Title: LOC110261685, Chromobox 3 in Sus scrofa

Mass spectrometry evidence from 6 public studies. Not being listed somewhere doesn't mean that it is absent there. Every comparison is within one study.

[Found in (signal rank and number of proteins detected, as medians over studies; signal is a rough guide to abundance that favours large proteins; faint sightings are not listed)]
granulosa cells  #480 of 3100 (1 study)
pancreas  #1000 of 6000 (1 study)
lung  #1200 of 6100 (1 study)
anterior pituitary cells  #1500 of 6400 (1 study)
heart left ventricle  #1600 of 3500 (1 study)
skeletal muscle  #1900 of 3000 (1 study)